Gut amino acids and biogenic amines in Apis mellifera workers one day after emergence compared with newly emerged workers

Honeybee workers start adult life with an almost sterile gut and acquire their characteristic gut bacteria from nestmates and the hive within the first days. Pooled guts, with the crop removed, from 1-day-old workers were compared with those from workers sampled on the day of emergence. Tyramine is made from tyrosine, and serotonin and kynurenine are made from tryptophan.

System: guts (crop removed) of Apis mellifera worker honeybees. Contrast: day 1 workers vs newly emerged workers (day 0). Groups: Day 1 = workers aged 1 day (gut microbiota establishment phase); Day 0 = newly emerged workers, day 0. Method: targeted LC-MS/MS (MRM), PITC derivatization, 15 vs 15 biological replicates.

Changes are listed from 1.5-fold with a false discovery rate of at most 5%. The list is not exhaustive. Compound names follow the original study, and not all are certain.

Of 23 compounds compared, 3 were higher and 1 lower in “Day 1” than in “Day 0”.

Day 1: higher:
Tyramine: 15-fold, 15/15 agree; Kynurenine: 2.9-fold, 15/15 agree; Serotonin: 2.1-fold, 15/15 agree.

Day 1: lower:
Lysine: 2.4-fold, 14/15 agree.

Tyramine rises most strongly, and kynurenine and serotonin, both derived from tryptophan, are also higher. Lysine falls.